**Metabolites in spent medium of human oral keratinocytes grown in 15 ml cultures (LC-MS, positive mode)**

Human oral keratinocytes were cultured in three replicate cultures in 15 ml of serum-free, low-calcium keratinocyte medium with a defined growth supplement, and the medium was replaced every two days. Spent medium collected around day 5, close to confluence, was filtered and analysed by reversed-phase LC-MS in positive ion mode. What is measured is the fresh medium as modified by two days of cellular uptake and secretion.

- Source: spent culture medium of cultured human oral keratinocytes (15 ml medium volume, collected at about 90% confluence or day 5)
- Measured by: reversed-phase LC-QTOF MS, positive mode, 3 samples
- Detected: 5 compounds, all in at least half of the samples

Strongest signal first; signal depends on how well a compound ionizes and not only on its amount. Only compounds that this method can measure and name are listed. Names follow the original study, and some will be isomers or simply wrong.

| Rank | Name |
| --- | --- |
| 1 | 5'-Methylthioadenosine |
| 2 | Hypoxanthine |
| 3 | Thymine |
| 4 | N-Acetylmethionine |
| 5 | Adenosine |

5'-Methylthioadenosine, a by-product of polyamine synthesis, leads the list, and several of the other compounds (hypoxanthine, adenosine, thymine) are products of nucleotide breakdown that proliferating cells export. The three replicates are repeat cultures and need not come from different donors.